Mus musculus Regulator of G-protein signaling 8 (Rgs8)

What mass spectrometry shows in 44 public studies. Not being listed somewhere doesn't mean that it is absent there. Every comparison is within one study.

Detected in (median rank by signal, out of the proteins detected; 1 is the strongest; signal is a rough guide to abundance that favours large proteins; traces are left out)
  cerebellum | no. 1200 of 4500 (10 studies, middle half 1000 to 1700)
  Purkinje cells | no. 1000 of 2600 (1 study)
  nucleus accumbens | no. 1800 of 5400 (1 study)
  striatum | no. 3000 of 6100 (6 studies, 1800 to 4300)
  brain | no. 3300 of 6900 (14 studies, middle half 2900 to 3500)
  retina | no. 3100 of 5400 (4 studies, 2900 to 3400)
  primary neurons | no. 4100 of 9200 (1 study)
  frontal cortex | no. 3300 of 5400 (2 studies, 2300 to 4200)
  cerebral cortex | no. 4300 of 7900 (2 studies, 3900 to 4800)
  thalamus | no. 5000 of 8800 (1 study)
  hippocampus | no. 4600 of 7300 (3 studies, 3800 to 5000)

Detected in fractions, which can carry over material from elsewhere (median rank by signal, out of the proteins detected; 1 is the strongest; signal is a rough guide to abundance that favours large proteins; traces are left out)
  prefrontal cortex, synaptic membranes | no. 350 of 3100 (1 study)
  hippocampus, synaptic membranes | no. 340 of 2900 (1 study)
  cerebellum, synaptic membranes | no. 420 of 3000 (1 study)
  striatum, synaptic membranes | no. 480 of 3000 (1 study)

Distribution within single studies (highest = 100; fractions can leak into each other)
  cerebellum 100, hippocampus 44, cerebral cortex 4
  cerebellum 100, frontal cortex 17, striatum 14, olfactory bulb 10, down to septum 7

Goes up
  4 weeks vs 1 week of age [brain of C57BL/6J mice]: 4.9× (n=9)

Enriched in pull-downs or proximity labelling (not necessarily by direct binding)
  anti-Gαo immunoprecipitate (GDP-treated lysate) vs control IgG immunoprecipitate [immunoprecipitates from adult mouse brain lysates]: quantified only in Gαo GDP (n=3)

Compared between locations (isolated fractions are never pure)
  cerebellum vs frontal cortex [Mus musculus]: 5.7× higher (n=8)